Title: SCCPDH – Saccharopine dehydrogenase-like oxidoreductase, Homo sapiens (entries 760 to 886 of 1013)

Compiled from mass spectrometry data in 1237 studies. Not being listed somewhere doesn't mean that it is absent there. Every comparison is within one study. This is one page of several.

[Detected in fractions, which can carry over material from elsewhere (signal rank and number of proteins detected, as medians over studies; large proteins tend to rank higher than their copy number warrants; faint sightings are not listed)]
  U2OS cells, mitochondria-enriched membranes  no. 700 of 3900 (1 study)
  fibroblasts, mitochondria  no. 550 of 2300 (1 study)
  MDS-L cells, nucleus  no. 570 of 2400 (1 study)
  cerebral cortex, microvessels  no. 930 of 6100 (1 study)
  SiHa cells, cytoplasm  no. 570 of 2200 (1 study)
  HEK293T cells, mitochondria  no. 650 of 2800 (2 studies, 650 to 660)
  umbilical vein endothelial cells, mitochondria (Homo sapiens with Acinetobacter baumannii)  no. 630 of 2600 (1 study)
  substantia nigra, neuromelanin granules  no. 530 of 1800 (1 study)
  liver, RIPA-soluble fraction  no. 600 of 2200 (1 study)
  white matter, extracellular vesicles  no. 780 of 3500 (1 study)
  cerebral cortex, synaptoneurosomes  no. 1000 of 5400 (1 study)
  BLaER1 cells, chromatin  no. 980 of 4800 (1 study)
  C-33 A cells, cytoplasm  no. 680 of 2300 (1 study)
  PC-3 cells, membranes  no. 960 of 4600 (1 study)
  foreskin fibroblasts, cytoplasm  no. 1100 of 5900 (1 study)
  HEK293 cells, mitochondria  no. 1100 of 5600 (4 studies, 320 to 1400)
  iPSC-derived cortical neurons, insoluble fraction  no. 840 of 3200 (1 study)
  NCI-H358 cells in decellularized lung scaffold, extracellular matrix extract (Homo sapiens with Rattus norvegicus)  no. 830 of 3000 (1 study)
  engineered vascular tissue, soluble extract  no. 1400 of 8100 (1 study)
  U2OS cells, mitochondrial membranes  no. 950 of 3600 (1 study)
  iPSC-derived cardiac fibroblast matrix, decellularized extracellular matrix  no. 1200 of 5700 (1 study)
  ascites, extracellular vesicles  no. 860 of 2900 (1 study)
  IMR-90 cells, insoluble fraction  no. 1400 of 7300 (1 study)
  engineered vascular tissue, ECM-enriched extract (guanidine)  no. 1400 of 7800 (1 study)
  fibroblasts, organelles  no. 1400 of 6700 (1 study)
  kidney organoids, cellular fraction  no. 1100 of 4100 (1 study)
  fibroblasts, organelles (Homo sapiens with Murine respirovirus)  no. 1400 of 6700 (1 study)
  spinal cord, synaptoneurosomes  no. 1400 of 5500 (1 study)
  IMR-90 cells, soluble fraction  no. 1900 of 7100 (1 study)
  fibroblasts, nucleus (Homo sapiens with Murine respirovirus)  no. 1900 of 6600 (1 study)
  fibroblasts, nucleus  no. 1900 of 6600 (1 study)

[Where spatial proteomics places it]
  plasma membrane  U2OS cells, U251 cells

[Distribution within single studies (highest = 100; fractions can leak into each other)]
  HCC70 cells 100, HCC1187 cells 58, MCF7 cells 57, HCC1937 cells 39, down to LCC2 cells 22
  MDA-MB-157 cells 100, SUM149PT cells 68, MCF7 cells 65, HCC1143 cells 58, down to BT-20 cells 32
  SUM185PE cells 100, MDA-MB-453 cells 86, MDA-MB-231 cells 70, HCC1599 cells 61, down to HCC1937 cells 32
  hepatocytes 100, Kupffer cells 19, hepatic stellate cells 7, liver sinusoidal endothelial cells 2
  foreskin fibroblasts 100, embryoid bodies 58, induced pluripotent stem cells 49
  foreskin fibroblasts 100, embryonic stem cells 50, embryoid bodies 34
  RS4;11 cells cell surface 100, TOM-1 cells cell surface 92, SUP-B15 cells cell surface 70, SEM cells cell surface 57, down to EBV B lymphoblastoid cells cell surface 21
  HL-60 cells 100, Kasumi-1 cells 97, ME-1 cells 97, ML-2 cells 88, down to PLB-985 cells 9
  A375 cells 100, G-361 cells 67, SH-4 cells 65, SK-MEL-3 cells 60, down to SK-MEL-1 cells 32
  COG-LL-402h cells 100, 697 cells 69, Kasumi-2 cells 67, COG-LL-394h cells 64, down to TANOUE cells 22
  TT cells 100, COR-L24 cells 48, SU.86.86 cells 47, KYSE-270 cells 27
  foreskin fibroblasts 100, embryonic stem cells 42
  Caco-2 cells membranes 100, PNT2 cells membranes 77
  HUVEC 100, iPSC-derived endothelial cells 76, induced pluripotent stem cells 40
  fractions of trophectoderm stem cells: nanovesicles 100, whole 24, extracellular vesicles 8
  Jurkat cells 100, SK-N-AS cells 64, HEK293T cells 25, CAL-33 cells 13
  SNU-182 cells 100, PLC/PRF/5 cells 79, HuH-1 cells 72, Huh7 cells 58, down to HuH-6 cells 21
  SK-MEL-2 cells 100, MCF7 cells 99, K562 cells 71, NCI-H1975 cells 50, down to NCI-H2030 cells 20
  HPAC cells 100, SW1990 cells 78, PANC-1 cells 76, Panc 10.05 cells 58, down to MIA PaCa-2 cells 51
  Jurkat cells 100, LNCaP cells 90, A549 cells 83, HepG2 cells 62, down to MCF7 cells 2
  SNU-182 cells 100, PLC/PRF/5 cells 79, HuH-1 cells 72, Huh7 cells 58, down to Huh-6 cells 21
  GIN8 cells 100, astrocytes 91, GIN31 cells 48, GIN28 cells 25
  GIN8 cells membranes 100, astrocytes membranes 83, GIN31 cells membranes 62, GIN28 cells membranes 23
  OVSAHO cells 100, CaOV3 cells 56, KURAMOCHI cells 50, ES-2 cells 39, down to SK-OV-3 cells 17
  gastric tumor tissue 100, gastric tumor tissue immune cells 13, gastric tumor stroma 11
  fractions of HEK293T cells: REEP5-positive ER membrane vesicles 100, microsomes 22, whole 13
  fractions of HEK293T cells: SEC61b-positive ER membrane vesicles 100, microsomes 17, whole 9
  fractions of MDA-MB-231 cells: blebbisomes 100, motile vesicles 62, large extracellular vesicles 40, small extracellular vesicles 10

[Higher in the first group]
  human 22Rv1 prostate cancer cells vs human RWPE-1 benign prostate epithelial cells | 22Rv1 prostate cancer cells vs benign RWPE-1 cells, both in MEM | 16× (n=3)
  human A549-ACE2 cells | SARS-CoV-2 infection (24 h) vs mock | 1.6× (n=4)
  surgically resected breast tissue from patients with triple-negative breast cancer | triple-negative breast tumor vs matched adjacent non-tumor tissue | 1.8× (n=9)
  human CD4+ T cells infected in vitro with wild-type HIV-1 | tazemetostat vs DMSO, wild-type HIV-1 infection | 1.7× (n=6)
  human cerebral organoids derived from stem cells | day 25 vs day 0 of differentiation | 1.8× (n=4)
  human cerebral organoids derived from stem cells | day 43 vs day 0 of differentiation | 1.7× (n=4)
  human cerebral organoids derived from stem cells | day 70 vs day 0 of differentiation | 1.7× (n=4)
  human cerebral organoids derived from stem cells | day 120 vs day 0 of differentiation | 1.8× (n=4)
  10-week cortical organoids differentiated from human induced pluripotent stem cells vs human induced pluripotent stem cells (UCLiOO017-A-1 line) | cortical organoids (IDMA medium) vs undifferentiated iPSCs | 4.1× (n=3)
  10-week cortical organoids differentiated from human induced pluripotent stem cells vs human induced pluripotent stem cells (UCLiOO017-A-1 line) | cortical organoids (BrainPhys medium) vs undifferentiated iPSCs | 3.5× (n=3)
  normal human dermal fibroblasts cultured in vitro | conversion into adipocyte-like cells vs non-converted fibroblasts | 2× (n=6)
  human neocortex-derived neuroepithelial stem cell cultures | 30 days of differentiation vs undifferentiated stem cells | 2.4× (n=3)
  human neocortex-derived neuroepithelial stem cell cultures | 60 days of differentiation vs undifferentiated stem cells | 3.4× (n=3)
  human neocortex-derived neuroepithelial stem cell cultures | 90 days of differentiation vs undifferentiated stem cells | 3.3× (n=3)
  human neocortex-derived neuroepithelial stem cell cultures | 120 days of differentiation vs undifferentiated stem cells | 3.1× (n=2)
  embryoid bodies differentiated from human H9 embryonic stem cells vs human H9 embryonic stem cells | embryoid body differentiation vs undifferentiated stem cells | 1.5× (n=3)
  esophageal biopsies from humans | Barrett's esophagus vs normal esophagus | 1.8× (n=5)
  human HCC827 lung adenocarcinoma cells | gefitinib-resistant HCC827/GR vs parental HCC827 | 2.2× (n=3)
  human HEK293 cells | ATP5F1B knockout vs wild type | 1.6× (n=3)
  human HEK293T cells | MG132 vs DMSO in complete medium | 1.8× (n=4)
  human HT-1080 fibrosarcoma cells | RSL3 vs vehicle (DMSO) | 1.3× (n=3)
  human HT-1080 cells | PSTK knockout vs wild type, both treated with BSO | 1.5× (n=5)
  human IMR-32 neuroblastoma cells stably transduced with shRNA lentivirus | PHLDA1 silencing vs control shRNA | 1.6× (n=5)
  NP-40-insoluble fraction of human IMR90 lung fibroblasts | replicative senescent vs proliferative, both ATP-supplemented | 1.9× (n=4)
  induced hepatocytes differentiated from human iPSCs in culture vs human induced pluripotent stem cells | induced hepatocytes vs iPSCs, both control | 1.8× (n=5)
  human hiPSC-derived Ngn2-induced neurons vs human hiPSCs | Ngn2-induced neurons (18 days) vs hiPSCs | 4.3× (n=2)
  H9 human embryonic stem cells differentiating into induced neurons by NGN2 induction | day 4 vs day 0 of neuronal differentiation | 1.5× (n=2)
  H9 human embryonic stem cells differentiating into induced neurons by NGN2 induction | day 6 vs day 0 of neuronal differentiation | 2.2× (n=2)
  H9 human embryonic stem cells differentiating into induced neurons by NGN2 induction | day 8 vs day 0 of neuronal differentiation | 3.2× (n=2)
  H9 human embryonic stem cells differentiating into induced neurons by NGN2 induction | day 10 vs day 0 of neuronal differentiation | 4× (n=2); this study has 2 more such comparisons
  human iPSC-derived NGN2-induced glial-free excitatory neurons (igNeurons) differentiated from iPSCs | 9 days of differentiation vs undifferentiated iPSCs | 3.5× (n=3)
  human iPSC-derived NGN2-induced glial-free excitatory neurons (igNeurons) differentiated from iPSCs | day 40 neurons vs undifferentiated iPSCs | 5.8× (n=3)
  human iPSC-derived cells carrying doxycycline-inducible NGN2, cultured feeder-free | day 7 of neuronal induction vs undifferentiated iPSCs | 4.6× (n=3)
  human iPSC-derived cells carrying doxycycline-inducible NGN2, cultured feeder-free | day 14 of neuronal induction vs undifferentiated iPSCs | 6.9× (n=3)
  infrarenal abdominal aorta tissue from human adults | aneurysm tissue without thrombus vs control aorta | 2.6× (n=5)
  small extracellular vesicles from the supernatant of human iPSC-derived astrocytes | JC polyomavirus infection (day 21) vs mock infection | 1.5× (n=4)
  human iPSC-derived cardiomyocytes | day 60 vs day 5 of maturation, wild type | 4.5× (n=3)
  human iPSC-derived cardiomyocytes | day 60 vs day 5 of maturation, cTnC D65A mutant | 3.4× (n=3)
  human iPSC-derived endothelial cells vs human induced pluripotent stem cells | iPSC-derived endothelial cells (day 21) vs undifferentiated iPSCs | 1.9× (n=3)
  human KOLF2.1J iPSCs differentiated into neurons in culture | day 3 of neuronal differentiation vs undifferentiated iPSCs | 2.5× (n=5)
  human KOLF2.1J iPSCs differentiated into neurons in culture | day 7 of neuronal differentiation vs undifferentiated iPSCs | 6.2× (n=5)
  human KOLF2.1J iPSCs differentiated into neurons in culture | day 10 of neuronal differentiation vs undifferentiated iPSCs | 5.8× (n=5)
  human KOLF2.1J iPSCs differentiated into neurons in culture | day 14 of neuronal differentiation vs undifferentiated iPSCs | 7× (n=5); this study has 2 more such comparisons
  human NGN3-inducible iPSC-derived neurons (NGN3m line) differentiated in culture | day 3 vs day 0 of doxycycline-induced NGN3 differentiation | 2.5× (n=3)
  human NGN3-inducible iPSC-derived neurons (NGN3m line) differentiated in culture | day 5 vs day 0 of doxycycline-induced NGN3 differentiation | 4.3× (n=3)
  human NGN3-inducible iPSC-derived neurons (NGN3m line) differentiated in culture | day 5 vs day 3 of doxycycline-induced NGN3 differentiation | 1.6× (n=3)
  human Ff-I01 iPSCs differentiated into hepatocyte-like cells in 2D culture | day 7 of differentiation vs day 0 iPSCs | 2.1× (n=3)
  human Ff-I01 iPSCs differentiated into hepatocyte-like cells in 2D culture | day 9 of differentiation vs day 0 iPSCs | 2.5× (n=3)
  human Ff-I01 iPSCs differentiated into hepatocyte-like cells in 2D culture | day 11 of differentiation vs day 0 iPSCs | 3× (n=3)
  human Ff-I01 iPSCs differentiated into hepatocyte-like cells in 2D culture | day 13 of differentiation vs day 0 iPSCs | 3.3× (n=3); this study has 2 more such comparisons
  human K562 chronic myeloid leukemia cells and their imatinib-resistant derivative ImR | imatinib-resistant ImR vs parental K562, both drug-free | 1.9× (n=4)
  fresh-frozen tumour tissue from patients with liver or bile duct cancers | hepatocellular carcinoma vs intrahepatic cholangiocarcinoma on normal liver | 6.8× (n=6)
  human LNCaP prostate cancer cells vs human RWPE-1 benign prostate epithelial cells | LNCaP prostate cancer cells vs benign RWPE-1 cells, both in MEM | 15× (n=3)
  human LUHMES cells differentiated towards neurons in culture | day 15 of differentiation vs day 0, wild type | 2.2× (n=3)
  human MCF10A cells | TGF-β1 (10 days) vs untreated | 1.4× (n=2)
  human MCF7 breast cancer cells | tamoxifen-resistant (TAMR) vs parental, both serum-starved and unstimulated | 2.4× (n=3)
  human MCF7 breast cancer cells | tamoxifen-resistant (TAMR) cells with 4-hydroxytamoxifen vs parental cells in normal medium | 2× (n=3)
  human MCF7 breast cancer cells | fulvestrant (15 days) vs untreated | 10× (n=3)
  human MDA-MB-231 breast cancer cells | palbociclib (7 days) vs DMSO, in serum-containing medium | 1.4× (n=2)
  human MDA-MB-231 breast cancer cells | palbociclib (7 days) vs DMSO, serum-free medium for the last 24 h | 1.4× (n=3)
  human MDA-MB-231 breast cancer cells vs human MCF-10A breast epithelial cells | MDA-MB-231 triple-negative breast cancer cells vs non-tumorigenic MCF-10A cells | 1.6× (n=9)
  3D neural stem cell spheroids derived from human SBAD2 iPSCs by neural induction vs human SBAD2 induced pluripotent stem cells | day 21 neural stem cells vs day 0 iPSCs | quantified only in D21 control (n=5)
  human PaTu-8902 pancreatic cancer cells | 500 nM brequinar (7 days) vs DMSO | 1.8× (n=3)
  human PaTu-8902 pancreatic cancer cells | 5 uM brequinar (7 days) vs DMSO | 2.1× (n=3)
  human PaTu-8988T pancreatic cancer cells | 5 uM brequinar (24 h) vs DMSO | 1.3× (n=3)
  human PC3 prostate cancer cells vs human RWPE-1 benign prostate epithelial cells | PC3 prostate cancer cells vs benign RWPE-1 cells, both in MEM | 32× (n=3)
  human ReNcell neural stem cells differentiated into neurons | day 8 vs day 0 of neuronal induction, 2D culture | 1.8× (n=2)